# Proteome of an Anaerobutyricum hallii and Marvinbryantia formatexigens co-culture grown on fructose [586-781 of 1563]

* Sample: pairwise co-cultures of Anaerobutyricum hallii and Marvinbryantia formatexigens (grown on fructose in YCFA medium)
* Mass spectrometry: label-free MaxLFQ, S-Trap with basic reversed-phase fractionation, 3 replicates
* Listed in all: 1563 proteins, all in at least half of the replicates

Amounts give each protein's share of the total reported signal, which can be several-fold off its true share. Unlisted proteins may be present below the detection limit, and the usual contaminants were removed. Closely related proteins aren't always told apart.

gene or accession	name	organism	amount (%)
EET61210.1	class II glutamine amidotransferase	Marvinbryantia formatexigens	0.02
WP_096239072.1	HIT family protein	Anaerobutyricum hallii	0.02
WP_096240414.1	30S ribosomal protein S20	Anaerobutyricum hallii	0.02
EET62640.1	hypothetical protein BRYFOR_05675	Marvinbryantia formatexigens	0.02
EET61569.1	hypothetical protein BRYFOR_06252	Marvinbryantia formatexigens	0.02
EET59887.1	orotate phosphoribosyltransferase	Marvinbryantia formatexigens	0.02
EET62318.1	transcription termination factor Rho	Marvinbryantia formatexigens	0.02
WP_157908525.1	TIGR00730 family Rossman fold protein	Anaerobutyricum hallii	0.02
EET59756.1	polyamine ABC transporter, ATP-binding protein	Marvinbryantia formatexigens	0.02
EET60820.1	xylulokinase	Marvinbryantia formatexigens	0.02
EET61540.1	heavy metal-associated domain protein	Marvinbryantia formatexigens	0.02
EET58260.1	EDD domain protein, DegV family	Marvinbryantia formatexigens	0.02
EET62059.1	hypothetical protein BRYFOR_05722	Marvinbryantia formatexigens	0.02
EET58388.1	ABC transporter, permease protein	Marvinbryantia formatexigens	0.02
EET62201.1	GTP-binding protein TypA	Marvinbryantia formatexigens	0.019
EET59392.1	LPXTG-motif cell wall anchor domain protein	Marvinbryantia formatexigens	0.019
EET58240.1	4-hydroxy-3-methylbut-2-en-1-yl diphosphate synthase	Marvinbryantia formatexigens	0.019
EET60071.1	hypothetical protein BRYFOR_07922	Marvinbryantia formatexigens	0.019
EET59790.1	putative L-ribulose-5-phosphate 4-epimerase	Marvinbryantia formatexigens	0.019
EET58214.1	hypothetical protein BRYFOR_09812, partial	Marvinbryantia formatexigens	0.019
WP_021907411.1	Mrp/NBP35 family ATP-binding protein	Anaerobutyricum hallii	0.019
EET59583.1	glycosyl hydrolase, family 18	Marvinbryantia formatexigens	0.019
EET58394.1	asparagine--tRNA ligase	Marvinbryantia formatexigens	0.019
EET60043.1	methionyl-tRNA formyltransferase	Marvinbryantia formatexigens	0.019
EET61939.1	metallo-beta-lactamase domain protein	Marvinbryantia formatexigens	0.019
WP_096239399.1	homoaconitate hydratase family protein	Anaerobutyricum hallii	0.019
WP_096239614.1	translation initiation factor IF-2	Anaerobutyricum hallii	0.019
EET58454.1	phosphoribosyl-ATP diphosphatase	Marvinbryantia formatexigens	0.019
EET58907.1	DNA gyrase, A subunit	Marvinbryantia formatexigens	0.018
EET59871.1	hypothetical protein BRYFOR_08245	Marvinbryantia formatexigens	0.018
WP_021907531.1	S-ribosylhomocysteine lyase	Anaerobutyricum hallii	0.018
WP_021908021.1	YicC family protein	Anaerobutyricum hallii	0.018
EET59180.1	aminopeptidase I zinc metalloprotease (M18)	Marvinbryantia formatexigens	0.018
EET61056.1	methylglyoxal synthase	Marvinbryantia formatexigens	0.018
EET62922.1	UDP-N-acetylmuramate--L-alanine ligase	Marvinbryantia formatexigens	0.018
WP_021906536.1	bifunctional phosphoserine phosphatase/homoserine phosphotransferase ThrH	Anaerobutyricum hallii	0.018
WP_096240406.1	molecular chaperone DnaJ	Anaerobutyricum hallii	0.018
EET61621.1	aspartate kinase	Marvinbryantia formatexigens	0.018
EET58643.1	4Fe-4S binding domain protein	Marvinbryantia formatexigens	0.018
EET61625.1	4Fe-4S binding domain protein	Marvinbryantia formatexigens	0.018
EET62797.1	citrate (Si)-synthase	Marvinbryantia formatexigens	0.018
WP_096241315.1	hypoxanthine phosphoribosyltransferase	Anaerobutyricum hallii	0.018
EET62093.1	shikimate kinase	Marvinbryantia formatexigens	0.018
EET59611.1	hypothetical protein BRYFOR_08469	Marvinbryantia formatexigens	0.018
WP_096240951.1	valine--tRNA ligase	Anaerobutyricum hallii	0.018
EET58681.1	endopeptidase La	Marvinbryantia formatexigens	0.018
EET58904.1	S4 domain protein	Marvinbryantia formatexigens	0.017
EET58657.1	NLPA lipoprotein	Marvinbryantia formatexigens	0.017
WP_096240241.1	bifunctional methylenetetrahydrofolate dehydrogenase/methenyltetrahydrofolate cyclohydrolase FolD	Anaerobutyricum hallii	0.017
EET59891.1	hypothetical protein BRYFOR_08014	Marvinbryantia formatexigens	0.017
EET61028.1	cysteine synthase A	Marvinbryantia formatexigens	0.017
EET58228.1	ABC transporter, ATP-binding protein	Marvinbryantia formatexigens	0.017
EET61686.1	ribosome biogenesis GTPase Der	Marvinbryantia formatexigens	0.017
EET60705.1	hypothetical protein BRYFOR_07167	Marvinbryantia formatexigens	0.017
EET58658.1	ABC transporter, ATP-binding protein	Marvinbryantia formatexigens	0.017
EET59986.1	glycosyl hydrolase family 3 N-terminal domain protein	Marvinbryantia formatexigens	0.017
WP_096239518.1	ribulokinase	Anaerobutyricum hallii	0.017
EET59894.1	phosphoribosylglycinamide formyltransferase	Marvinbryantia formatexigens	0.017
EET60967.1	iron-only hydrogenase maturation rSAM protein HydG	Marvinbryantia formatexigens	0.017
WP_096241244.1	UDP-galactopyranose mutase	Anaerobutyricum hallii	0.017
EET62167.1	response regulator receiver domain protein	Marvinbryantia formatexigens	0.017
WP_096240481.1	biosynthetic-type acetolactate synthase large subunit	Anaerobutyricum hallii	0.017
EET62322.1	peptide chain release factor 1	Marvinbryantia formatexigens	0.017
EET58292.1	aspartate--ammonia ligase	Marvinbryantia formatexigens	0.016
WP_096240949.1	hypothetical protein	Anaerobutyricum hallii	0.016
WP_096238841.1	DNA polymerase III subunit beta	Anaerobutyricum hallii	0.016
EET58175.1	flavin reductase	Marvinbryantia formatexigens	0.016
EET58459.1	ATP phosphoribosyltransferase, regulatory subunit	Marvinbryantia formatexigens	0.016
EET61674.1	CO dehydrogenase/CO-methylating acetyl-CoA synthase complex, beta subunit	Marvinbryantia formatexigens	0.016
EET59177.1	M42 glutamyl aminopeptidase	Marvinbryantia formatexigens	0.016
WP_096239237.1	ATP-binding cassette domain-containing protein	Anaerobutyricum hallii	0.016
WP_096238937.1	hypothetical protein	Anaerobutyricum hallii	0.016
EET59610.1	ABC transporter, ATP-binding protein	Marvinbryantia formatexigens	0.016
WP_096239187.1	cobalamin biosynthesis protein CobW	Anaerobutyricum hallii	0.016
EET59199.1	pyridine nucleotide-disulfide oxidoreductase	Marvinbryantia formatexigens	0.016
EET60932.1	argininosuccinate lyase	Marvinbryantia formatexigens	0.016
WP_096241555.1	recombinase RecA	Anaerobutyricum hallii	0.016
WP_096241168.1	galactose mutarotase	Anaerobutyricum hallii	0.016
EET61672.1	CO dehydrogenase/acetyl-CoA synthase delta subunit	Marvinbryantia formatexigens	0.016
WP_096241342.1	hypothetical protein	Anaerobutyricum hallii	0.016
WP_096239875.1	dihydropteroate synthase	Anaerobutyricum hallii	0.016
EET61624.1	hydrogenase, Fe-only	Marvinbryantia formatexigens	0.016
EET62020.1	cytidine deaminase	Marvinbryantia formatexigens	0.016
EET60059.1	protein MraZ	Marvinbryantia formatexigens	0.016
EET59985.1	beta-galactosidase trimerization domain protein	Marvinbryantia formatexigens	0.016
EET60909.1	trypsin	Marvinbryantia formatexigens	0.016
EET60074.1	HPr(Ser) kinase/phosphatase	Marvinbryantia formatexigens	0.016
EET60065.1	UDP-N-acetylmuramoyl-L-alanine--D-glutamate ligase	Marvinbryantia formatexigens	0.016
EET62786.1	hydrolase, alpha/beta domain protein	Marvinbryantia formatexigens	0.016
EET60174.1	UDP-galactopyranose mutase	Marvinbryantia formatexigens	0.016
EET59007.1	TrpR family protein YerC/YecD	Marvinbryantia formatexigens	0.016
WP_021906139.1	arginine--tRNA ligase	Anaerobutyricum hallii	0.016
EET60975.1	asparagine synthase (glutamine-hydrolyzing)	Marvinbryantia formatexigens	0.016
EET58263.1	chaperonin HslO	Marvinbryantia formatexigens	0.015
WP_096241310.1	nicotinate phosphoribosyltransferase	Anaerobutyricum hallii	0.015
EET62930.1	glycosyl hydrolase, family 43	Marvinbryantia formatexigens	0.015
EET62689.1	4-phosphoerythronate dehydrogenase	Marvinbryantia formatexigens	0.015
WP_096238977.1	precorrin-4 C(11)-methyltransferase	Anaerobutyricum hallii	0.015
EET61234.1	HflK protein	Marvinbryantia formatexigens	0.015
EET61008.1	tRNA-guanine transglycosylase	Marvinbryantia formatexigens	0.015
EET61622.1	ABC transporter, ATP-binding protein	Marvinbryantia formatexigens	0.015
EET61451.1	ABC transporter, ATP-binding protein	Marvinbryantia formatexigens	0.015
WP_096241569.1	threonine ammonia-lyase	Anaerobutyricum hallii	0.015
EET58273.1	ABC transporter, solute-binding protein	Marvinbryantia formatexigens	0.015
WP_096240844.1	4-hydroxy-tetrahydrodipicolinate reductase	Anaerobutyricum hallii	0.015
EET60608.1	hypothetical protein BRYFOR_07426	Marvinbryantia formatexigens	0.015
EET62927.1	stage V sporulation protein G	Marvinbryantia formatexigens	0.015
WP_096239006.1	Asp-tRNA(Asn)/Glu-tRNA(Gln) amidotransferase subunit GatB	Anaerobutyricum hallii	0.015
EET61240.1	ABC transporter, ATP-binding protein	Marvinbryantia formatexigens	0.015
EET59725.1	phosphonate ABC transporter, ATP-binding protein	Marvinbryantia formatexigens	0.015
EET58112.1	hypothetical protein BRYFOR_09930	Marvinbryantia formatexigens	0.015
EET59578.1	iron dependent repressor DNA binding domain protein	Marvinbryantia formatexigens	0.015
EET62804.1	4Fe-4S binding domain protein	Marvinbryantia formatexigens	0.015
EET60271.1	putative phage tail component domain protein	Marvinbryantia formatexigens	0.015
EET61679.1	hypothetical protein BRYFOR_06362	Marvinbryantia formatexigens	0.014
EET60079.1	glutamate racemase	Marvinbryantia formatexigens	0.014
EET62622.1	ABC transporter, permease protein	Marvinbryantia formatexigens	0.014
WP_096239683.1	glutamate-5-semialdehyde dehydrogenase	Anaerobutyricum hallii	0.014
EET62802.1	oxidoreductase, aldo/keto reductase family protein	Marvinbryantia formatexigens	0.014
EET62860.1	pyrroline-5-carboxylate reductase	Marvinbryantia formatexigens	0.014
EET60557.1	hypothetical protein BRYFOR_07375	Marvinbryantia formatexigens	0.014
EET60186.1	GTP-binding protein LepA	Marvinbryantia formatexigens	0.014
EET62494.1	hypothetical protein BRYFOR_05529	Marvinbryantia formatexigens	0.014
EET61446.1	ABC transporter, permease protein	Marvinbryantia formatexigens	0.014
EET62523.1	imidazoleglycerol phosphate synthase, cyclase subunit	Marvinbryantia formatexigens	0.014
EET58211.1	DHHA1 domain protein	Marvinbryantia formatexigens	0.014
WP_096239566.1	homoserine dehydrogenase	Anaerobutyricum hallii	0.014
EET62827.1	glycosyl hydrolase family 3 N-terminal domain protein	Marvinbryantia formatexigens	0.014
EET62907.1	ABC transporter, ATP-binding protein	Marvinbryantia formatexigens	0.014
EET62205.1	ABC transporter, permease protein	Marvinbryantia formatexigens	0.014
EET58522.1	dinuclear metal center protein, YbgI family	Marvinbryantia formatexigens	0.014
EET62027.1	PSP1 C-terminal domain protein	Marvinbryantia formatexigens	0.014
EET61447.1	ABC transporter, permease protein	Marvinbryantia formatexigens	0.014
EET59495.1	ribonuclease Z	Marvinbryantia formatexigens	0.014
WP_096240931.1	GatB/YqeY domain-containing protein	Anaerobutyricum hallii	0.014
EET60533.1	hypothetical protein BRYFOR_07350	Marvinbryantia formatexigens	0.014
EET62254.1	glutamate--ammonia ligase, catalytic domain protein	Marvinbryantia formatexigens	0.014
EET59898.1	ATPase family associated with various cellular activities (AAA)	Marvinbryantia formatexigens	0.014
EET62846.1	ABC transporter, solute-binding protein	Marvinbryantia formatexigens	0.014
WP_096239289.1	leucine-rich repeat domain-containing protein	Anaerobutyricum hallii	0.014
EET61241.1	ABC transporter, ATP-binding protein	Marvinbryantia formatexigens	0.014
EET60974.1	dihydrofolate reductase	Marvinbryantia formatexigens	0.014
WP_096240716.1	biotin/lipoyl-binding protein	Anaerobutyricum hallii	0.014
WP_096240841.1	NADP-dependent isocitrate dehydrogenase	Anaerobutyricum hallii	0.014
EET62792.1	4-alpha-glucanotransferase	Marvinbryantia formatexigens	0.014
EET60209.1	RelA/SpoT domain protein	Marvinbryantia formatexigens	0.014
WP_096239005.1	Asp-tRNA(Asn)/Glu-tRNA(Gln) amidotransferase subunit GatA	Anaerobutyricum hallii	0.014
EET59506.1	Tex-like protein N-terminal domain protein	Marvinbryantia formatexigens	0.014
WP_096241365.1	leucyl aminopeptidase	Anaerobutyricum hallii	0.013
EET60659.1	glucose-1-phosphate thymidylyltransferase	Marvinbryantia formatexigens	0.013
EET58909.1	CobB/CobQ-like protein	Marvinbryantia formatexigens	0.013
EET60588.1	hypothetical protein BRYFOR_07406	Marvinbryantia formatexigens	0.013
EET61586.1	aluminum resistance protein	Marvinbryantia formatexigens	0.013
EET61517.1	N-acylglucosamine 2-epimerase	Marvinbryantia formatexigens	0.013
EET60811.1	response regulator receiver domain protein	Marvinbryantia formatexigens	0.013
WP_096241507.1	YidC/Oxa1 family membrane protein insertase	Anaerobutyricum hallii	0.013
WP_096239487.1	BMP family ABC transporter substrate-binding protein	Anaerobutyricum hallii	0.013
EET62842.1	putative N-acetylneuraminate lyase	Marvinbryantia formatexigens	0.013
EET59197.1	TIGR00299 family protein	Marvinbryantia formatexigens	0.013
EET62583.1	acetyltransferase, GNAT family	Marvinbryantia formatexigens	0.013
EET60194.1	ribosomal protein L11 methyltransferase	Marvinbryantia formatexigens	0.013
WP_096239064.1	hypothetical protein	Anaerobutyricum hallii	0.013
EET62312.1	ferredoxin	Marvinbryantia formatexigens	0.013
EET60047.1	protein phosphatase 2C	Marvinbryantia formatexigens	0.013
EET61626.1	Respiratory-chain NADH dehydrogenase 24 Kd subunit	Marvinbryantia formatexigens	0.013
EET61570.1	pyridoxal phosphate enzyme, YggS family	Marvinbryantia formatexigens	0.013
WP_096240572.1	ribonuclease J	Anaerobutyricum hallii	0.013
WP_096239074.1	methionine adenosyltransferase	Anaerobutyricum hallii	0.013
WP_096241151.1	DegV family protein	Anaerobutyricum hallii	0.013
WP_096241140.1	F0F1 ATP synthase subunit alpha	Anaerobutyricum hallii	0.013
EET62095.1	oligoendopeptidase, M3 family	Marvinbryantia formatexigens	0.013
EET58889.1	ParB-like protein	Marvinbryantia formatexigens	0.013
EET61566.1	3-dehydroquinate synthase	Marvinbryantia formatexigens	0.013
EET59609.1	ABC transporter, ATP-binding protein	Marvinbryantia formatexigens	0.013
WP_096239263.1	hydrogenase expression/formation protein HypE	Anaerobutyricum hallii	0.013
EET59494.1	putative glycoprotease GCP	Marvinbryantia formatexigens	0.013
EET61383.1	NAD dependent epimerase/dehydratase family protein	Marvinbryantia formatexigens	0.013
WP_096239737.1	DAK2 domain-containing protein	Anaerobutyricum hallii	0.013
WP_096239485.1	BMP family ABC transporter substrate-binding protein	Anaerobutyricum hallii	0.013
WP_021906997.1	tyrosine--tRNA ligase	Anaerobutyricum hallii	0.013
WP_096240863.1	biosynthetic-type acetolactate synthase large subunit	Anaerobutyricum hallii	0.012
EET58938.1	hypothetical protein BRYFOR_09044	Marvinbryantia formatexigens	0.012
EET58660.1	4-alpha-glucanotransferase	Marvinbryantia formatexigens	0.012
EET60547.1	hypothetical protein BRYFOR_07364	Marvinbryantia formatexigens	0.012
EET61676.1	carbon-monoxide dehydrogenase, catalytic subunit	Marvinbryantia formatexigens	0.012
EET62347.1	hydroxymethylbilane synthase	Marvinbryantia formatexigens	0.012
WP_021907209.1	NADPH-dependent 7-cyano-7-deazaguanine reductase QueF	Anaerobutyricum hallii	0.012
WP_021907474.1	ribosome assembly RNA-binding protein YhbY	Anaerobutyricum hallii	0.012
EET59390.1	2-isopropylmalate synthase	Marvinbryantia formatexigens	0.012
WP_096241018.1	molecular chaperone HtpG	Anaerobutyricum hallii	0.012
EET60979.1	DNA ligase (NAD+)	Marvinbryantia formatexigens	0.012
EET60133.1	valine--tRNA ligase	Marvinbryantia formatexigens	0.012
EET60657.1	dTDP-4-dehydrorhamnose 3,5-epimerase	Marvinbryantia formatexigens	0.012
EET61535.1	Obg family GTPase CgtA, partial	Marvinbryantia formatexigens	0.012
EET62160.1	DHHA2 domain protein	Marvinbryantia formatexigens	0.012
EET60969.1	hypothetical protein BRYFOR_07036	Marvinbryantia formatexigens	0.012